== Caenorhabditis elegans ptb-1 PTB (HnRNP) homolog ==

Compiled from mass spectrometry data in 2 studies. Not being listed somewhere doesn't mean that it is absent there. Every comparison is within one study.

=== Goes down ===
- UV-B (60 mJ/cm2, 6 h) vs mock treatment [whole L1 larvae of Caenorhabditis elegans (wild type N2)]: 1.6x (n=5)

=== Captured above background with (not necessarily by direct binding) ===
- UV-crosslinked vs non-crosslinked oligo(dT) capture, wild type [oligo(dT) pull-downs from young adult wild-type Caenorhabditis elegans worms]: quantified only in WT crosslinked (n=2)
- UV-crosslinked vs non-crosslinked oligo(dT) capture, vhl-1(ok161) mutant [oligo(dT) pull-downs from young adult vhl-1(ok161) mutant Caenorhabditis elegans worms]: quantified only in vhl-1 crosslinked (n=2)